GLYMA_13G261400 Lactamase_B domain-containing protein, Glycine max

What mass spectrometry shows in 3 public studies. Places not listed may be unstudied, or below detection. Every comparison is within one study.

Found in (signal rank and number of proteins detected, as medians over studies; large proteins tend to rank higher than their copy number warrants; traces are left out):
  root: no. 550 of 5500 (1 study)
  leaf: no. 1900 of 7200 (1 study)
  radicle: no. 1400 of 3100 (1 study)

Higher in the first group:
  roots including hypocotyl of 4-day-old soybean seedlings, cultivar Enrei | flooding (2 days) vs non-flooded, in wild type | 2.3x (n=3)
  roots including hypocotyl of 4-day-old soybean seedlings, flooding-tolerant mutant line | flooding (2 days) vs non-flooded, in mutant line | 2.3x (n=3)